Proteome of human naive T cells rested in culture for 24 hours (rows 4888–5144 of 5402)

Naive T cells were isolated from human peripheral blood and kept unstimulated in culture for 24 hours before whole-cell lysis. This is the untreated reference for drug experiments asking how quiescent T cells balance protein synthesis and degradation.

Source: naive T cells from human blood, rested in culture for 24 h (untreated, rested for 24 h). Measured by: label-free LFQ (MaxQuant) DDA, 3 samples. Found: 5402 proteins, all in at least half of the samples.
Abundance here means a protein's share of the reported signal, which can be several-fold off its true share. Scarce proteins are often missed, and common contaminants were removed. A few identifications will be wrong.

| rank | symbol | abundance (ppm) | found in |
| --- | --- | --- | --- |
| 4888 | ZNF687 | 2 | 2/3 |
| 4889 | SRF | 2 | 2/3 |
| 4890 | SDHD | 2 | 2/3 |
| 4891 | PINX1 | 2 | 2/3 |
| 4892 | PDE4DIP | 2 | 3/3 |
| 4893 | RAB9A | 2 | 2/3 |
| 4894 | RRM2B | 2 | 3/3 |
| 4895 | DNAAF5 | 2 | 2/3 |
| 4896 | ARFIP2 | 2 | 2/3 |
| 4897 | FASTKD2 | 2 | 2/3 |
| 4898 | ZNF316 | 2 | 2/3 |
| 4899 | ITGB1BP1 | 2 | 2/3 |
| 4900 | SUPT20H | 2 | 2/3 |
| 4901 | UAP1L1 | 2 | 2/3 |
| 4902 | GPATCH1 | 2 | 3/3 |
| 4903 | METTL1 | 2 | 2/3 |
| 4904 | TPM1 | 2 | 2/3 |
| 4905 | CFHR5 | 2 | 3/3 |
| 4906 | KLF2 | 2 | 2/3 |
| 4907 | RCOR1 | 2 | 3/3 |
| 4908 | CENPA | 1.9 | 2/3 |
| 4909 | KHNYN | 1.9 | 3/3 |
| 4910 | HM13 | 1.9 | 2/3 |
| 4911 | DHX34 | 1.9 | 3/3 |
| 4912 | CRTC1 | 1.9 | 2/3 |
| 4913 | RANBP10 | 1.9 | 2/3 |
| 4914 | LMAN2L | 1.9 | 2/3 |
| 4915 | CBX6 | 1.9 | 2/3 |
| 4916 | TUBA1C | 1.9 | 3/3 |
| 4917 | ABHD17A | 1.9 | 3/3 |
| 4918 | ZNF652 | 1.9 | 2/3 |
| 4919 | KRIT1 | 1.9 | 2/3 |
| 4920 | MRPS15 | 1.9 | 2/3 |
| 4921 | DDA1 | 1.9 | 2/3 |
| 4922 | CNNM3 | 1.9 | 2/3 |
| 4923 | DCAF11 | 1.9 | 3/3 |
| 4924 | ANKRD12 | 1.9 | 2/3 |
| 4925 | RELB | 1.9 | 2/3 |
| 4926 | RB1 | 1.9 | 3/3 |
| 4927 | PRR12 | 1.9 | 2/3 |
| 4928 | PAK1 | 1.9 | 2/3 |
| 4929 | DEGS1 | 1.9 | 3/3 |
| 4930 | TUT4 | 1.9 | 2/3 |
| 4931 | SLC27A1 | 1.9 | 2/3 |
| 4932 | NABP2 | 1.9 | 2/3 |
| 4933 | NRDE2 | 1.9 | 2/3 |
| 4934 | TMIGD2 | 1.9 | 2/3 |
| 4935 | ETFRF1 | 1.9 | 2/3 |
| 4936 | MGAT1 | 1.9 | 2/3 |
| 4937 | SLAMF1 | 1.9 | 2/3 |
| 4938 | DAPP1 | 1.9 | 3/3 |
| 4939 | HPS6 | 1.9 | 3/3 |
| 4940 | MAPK8 | 1.9 | 2/3 |
| 4941 | MACROH2A2 | 1.9 | 2/3 |
| 4942 | UGDH | 1.9 | 3/3 |
| 4943 | TUBGCP6 | 1.9 | 3/3 |
| 4944 | TXNL4B | 1.9 | 2/3 |
| 4945 | DDX28 | 1.8 | 2/3 |
| 4946 | RAD54L2 | 1.8 | 2/3 |
| 4947 | RAB33B | 1.8 | 2/3 |
| 4948 | PAN2 | 1.8 | 2/3 |
| 4949 | PARVB | 1.8 | 2/3 |
| 4950 | SRSF8 | 1.8 | 3/3 |
| 4951 | EPC1 | 1.8 | 2/3 |
| 4952 | DVL2 | 1.8 | 2/3 |
| 4953 | IGHV3-30-5/IGHV3-30/IGHV3-23 | 1.8 | 2/3 |
| 4954 | FOXJ3 | 1.8 | 2/3 |
| 4955 | STIM2 | 1.8 | 2/3 |
| 4956 | TRAV29DV5 | 1.8 | 2/3 |
| 4957 | FOXRED1 | 1.8 | 2/3 |
| 4958 | ZNF581 | 1.8 | 2/3 |
| 4959 | TRPT1 | 1.8 | 2/3 |
| 4960 | TRMT13 | 1.8 | 3/3 |
| 4961 | BUD13 | 1.8 | 3/3 |
| 4962 | BORCS8 | 1.8 | 2/3 |
| 4963 | TOR3A | 1.8 | 2/3 |
| 4964 | CUX1 | 1.8 | 3/3 |
| 4965 | ACP2 | 1.8 | 3/3 |
| 4966 | PRKX/PRKY | 1.8 | 2/3 |
| 4967 | PSTPIP2 | 1.8 | 2/3 |
| 4968 | TUBGCP4 | 1.8 | 3/3 |
| 4969 | CWC25 | 1.8 | 3/3 |
| 4970 | SREK1IP1 | 1.8 | 2/3 |
| 4971 | FAM210A | 1.8 | 2/3 |
| 4972 | MED8 | 1.8 | 2/3 |
| 4973 | NCOA6 | 1.8 | 3/3 |
| 4974 | ALG12 | 1.8 | 3/3 |
| 4975 | ZFAND2B | 1.8 | 3/3 |
| 4976 | KDM6A | 1.8 | 2/3 |
| 4977 | TOP3B | 1.8 | 2/3 |
| 4978 | PIGK | 1.8 | 2/3 |
| 4979 | KMT2C | 1.8 | 2/3 |
| 4980 | PNPLA8 | 1.8 | 3/3 |
| 4981 | MCUB | 1.8 | 3/3 |
| 4982 | KCNA3 | 1.8 | 3/3 |
| 4983 | GALNS | 1.8 | 3/3 |
| 4984 | MRPL54 | 1.8 | 2/3 |
| 4985 | CDYL | 1.8 | 2/3 |
| 4986 | TLK2 | 1.7 | 3/3 |
| 4987 | AASS | 1.7 | 3/3 |
| 4988 | SVIP | 1.7 | 2/3 |
| 4989 | SGSH | 1.7 | 2/3 |
| 4990 | UBL3 | 1.7 | 3/3 |
| 4991 | DEPDC5 | 1.7 | 2/3 |
| 4992 | TADA3 | 1.7 | 2/3 |
| 4993 | PLS3 | 1.7 | 3/3 |
| 4994 | SLC25A36 | 1.7 | 2/3 |
| 4995 | DHX40 | 1.7 | 2/3 |
| 4996 | KMT2B | 1.7 | 2/3 |
| 4997 | USP9Y | 1.7 | 2/3 |
| 4998 | KDM5A | 1.7 | 2/3 |
| 4999 | TBPL1 | 1.7 | 2/3 |
| 5000 | NAA20 | 1.7 | 2/3 |
| 5001 | IFIH1 | 1.7 | 2/3 |
| 5002 | TRIM27 | 1.7 | 2/3 |
| 5003 | POLG2 | 1.7 | 3/3 |
| 5004 | MEF2D | 1.7 | 2/3 |
| 5005 | HSDL1 | 1.7 | 2/3 |
| 5006 | AP5M1 | 1.7 | 3/3 |
| 5007 | RDX | 1.7 | 2/3 |
| 5008 | ALDH4A1 | 1.7 | 2/3 |
| 5009 | KCTD18 | 1.7 | 2/3 |
| 5010 | YIPF4 | 1.7 | 2/3 |
| 5011 | LGALS9 | 1.7 | 3/3 |
| 5012 | PDF | 1.7 | 2/3 |
| 5013 | RALGAPA2 | 1.7 | 2/3 |
| 5014 | TLE4/TLE1 | 1.7 | 2/3 |
| 5015 | ZFP36L2 | 1.7 | 2/3 |
| 5016 | RAD9A | 1.6 | 3/3 |
| 5017 | REL | 1.6 | 2/3 |
| 5018 | ZCCHC10 | 1.6 | 2/3 |
| 5019 | PARP2 | 1.6 | 2/3 |
| 5020 | RNF123 | 1.6 | 2/3 |
| 5021 | KBTBD4 | 1.6 | 2/3 |
| 5022 | LIG4 | 1.6 | 2/3 |
| 5023 | ZFC3H1 | 1.6 | 2/3 |
| 5024 | TANGO6 | 1.6 | 3/3 |
| 5025 | TATDN3 | 1.6 | 2/3 |
| 5026 | GNAI1 | 1.6 | 2/3 |
| 5027 | PSMB6 | 1.6 | 2/3 |
| 5028 | TMEM30A | 1.6 | 2/3 |
| 5029 | RNF138 | 1.6 | 2/3 |
| 5030 | SELENOO | 1.6 | 2/3 |
| 5031 | DIS3L | 1.6 | 3/3 |
| 5032 | PEX5 | 1.6 | 2/3 |
| 5033 | GIMAP6 | 1.6 | 3/3 |
| 5034 | RCHY1 | 1.6 | 2/3 |
| 5035 | SLC30A7 | 1.6 | 3/3 |
| 5036 | ZNF511 | 1.6 | 2/3 |
| 5037 | ZNHIT6 | 1.6 | 2/3 |
| 5038 | FTSJ1 | 1.6 | 2/3 |
| 5039 | SLC39A7 | 1.6 | 2/3 |
| 5040 | GOLGA7 | 1.6 | 2/3 |
| 5041 | DHPS | 1.6 | 2/3 |
| 5042 | KANSL2 | 1.6 | 2/3 |
| 5043 | PHACTR4 | 1.6 | 2/3 |
| 5044 | TYK2 | 1.6 | 2/3 |
| 5045 | ARRDC1 | 1.6 | 2/3 |
| 5046 | NADSYN1 | 1.6 | 2/3 |
| 5047 | TINF2 | 1.6 | 2/3 |
| 5048 | UNC119 | 1.6 | 3/3 |
| 5049 | SLC25A51 | 1.6 | 2/3 |
| 5050 | ANO6 | 1.5 | 2/3 |
| 5051 | IGHV1-46 | 1.5 | 2/3 |
| 5052 | PLEK | 1.5 | 2/3 |
| 5053 | PNPLA2 | 1.5 | 2/3 |
| 5054 | C1D | 1.5 | 2/3 |
| 5055 | POLR3H | 1.5 | 2/3 |
| 5056 | SPTLC2 | 1.5 | 2/3 |
| 5057 | SLC9A6 | 1.5 | 3/3 |
| 5058 | NPM3 | 1.5 | 2/3 |
| 5059 | AP4B1 | 1.5 | 3/3 |
| 5060 | RRN3 | 1.5 | 2/3 |
| 5061 | ARHGEF11 | 1.5 | 2/3 |
| 5062 | ZNF407 | 1.5 | 2/3 |
| 5063 | SIK3 | 1.5 | 2/3 |
| 5064 | UBE2E2/UBE2E3 | 1.5 | 3/3 |
| 5065 | ZNF146 | 1.5 | 3/3 |
| 5066 | AP3M2 | 1.5 | 2/3 |
| 5067 | RALBP1 | 1.5 | 2/3 |
| 5068 | MED11 | 1.5 | 2/3 |
| 5069 | STK25 | 1.5 | 2/3 |
| 5070 | ING1 | 1.5 | 2/3 |
| 5071 | BTN3A1 | 1.5 | 3/3 |
| 5072 | ZER1 | 1.5 | 3/3 |
| 5073 | COIL | 1.5 | 2/3 |
| 5074 | HMGXB4 | 1.5 | 2/3 |
| 5075 | KDM2B | 1.5 | 2/3 |
| 5076 | UCKL1 | 1.5 | 2/3 |
| 5077 | NPC1 | 1.5 | 2/3 |
| 5078 | PPM1K | 1.5 | 2/3 |
| 5079 | NOM1 | 1.5 | 2/3 |
| 5080 | HCCS | 1.4 | 2/3 |
| 5081 | HAUS1 | 1.4 | 3/3 |
| 5082 | RFT1 | 1.4 | 2/3 |
| 5083 | TCF12 | 1.4 | 3/3 |
| 5084 | TBP/TBPL2 | 1.4 | 2/3 |
| 5085 | KIF21A | 1.4 | 2/3 |
| 5086 | BTN3A2 | 1.4 | 2/3 |
| 5087 | RBKS | 1.4 | 2/3 |
| 5088 | FDX1 | 1.4 | 2/3 |
| 5089 | NDUFA1 | 1.4 | 2/3 |
| 5090 | KNOP1 | 1.4 | 2/3 |
| 5091 | EPHA1 | 1.4 | 2/3 |
| 5092 | ABCB8 | 1.4 | 2/3 |
| 5093 | UVRAG | 1.4 | 2/3 |
| 5094 | TMEM35B | 1.4 | 2/3 |
| 5095 | NBEAL2 | 1.4 | 2/3 |
| 5096 | IFRD1 | 1.4 | 2/3 |
| 5097 | CIAO2A | 1.4 | 2/3 |
| 5098 | BRD9 | 1.4 | 2/3 |
| 5099 | RFXANK | 1.4 | 2/3 |
| 5100 | DNAJC3 | 1.4 | 2/3 |
| 5101 | SLC2A1 | 1.4 | 2/3 |
| 5102 | VCPKMT | 1.4 | 2/3 |
| 5103 | DPH2 | 1.4 | 3/3 |
| 5104 | CDK4 | 1.4 | 2/3 |
| 5105 | WRAP73 | 1.4 | 2/3 |
| 5106 | BOLA1 | 1.4 | 2/3 |
| 5107 | ZFTRAF1 | 1.4 | 2/3 |
| 5108 | ZNF609 | 1.4 | 2/3 |
| 5109 | MNT | 1.4 | 2/3 |
| 5110 | ZC3H7B | 1.4 | 2/3 |
| 5111 | BCKDK | 1.4 | 2/3 |
| 5112 | PI4KB | 1.4 | 3/3 |
| 5113 | AVEN | 1.4 | 2/3 |
| 5114 | INO80E | 1.4 | 2/3 |
| 5115 | TSC22D2 | 1.4 | 2/3 |
| 5116 | EFEMP1 | 1.4 | 2/3 |
| 5117 | ABCB10 | 1.4 | 2/3 |
| 5118 | ZYG11B | 1.4 | 3/3 |
| 5119 | PKNOX1 | 1.4 | 2/3 |
| 5120 | DDX60L | 1.4 | 2/3 |
| 5121 | CSNK1D | 1.4 | 2/3 |
| 5122 | MARCKS | 1.4 | 2/3 |
| 5123 | SMN1 | 1.4 | 2/3 |
| 5124 | SPP2 | 1.4 | 2/3 |
| 5125 | IL17RA | 1.3 | 2/3 |
| 5126 | ARHGAP5 | 1.3 | 2/3 |
| 5127 | MAN1C1 | 1.3 | 2/3 |
| 5128 | CHEK2 | 1.3 | 3/3 |
| 5129 | NDFIP1 | 1.3 | 2/3 |
| 5130 | HPCAL4 | 1.3 | 2/3 |
| 5131 | FERRY3 | 1.3 | 2/3 |
| 5132 | ZFP62 | 1.3 | 2/3 |
| 5133 | CBX8 | 1.3 | 2/3 |
| 5134 | APOA5 | 1.3 | 2/3 |
| 5135 | RAD17 | 1.3 | 2/3 |
| 5136 | BTK | 1.3 | 2/3 |
| 5137 | TIMM23/TIMM23B | 1.3 | 2/3 |
| 5138 | C2 | 1.3 | 2/3 |
| 5139 | HYI | 1.3 | 2/3 |
| 5140 | FHIT | 1.3 | 2/3 |
| 5141 | EPHB6 | 1.3 | 2/3 |
| 5142 | ATXN2 | 1.3 | 2/3 |
| 5143 | ATP11B | 1.3 | 2/3 |
| 5144 | ASL | 1.3 | 2/3 |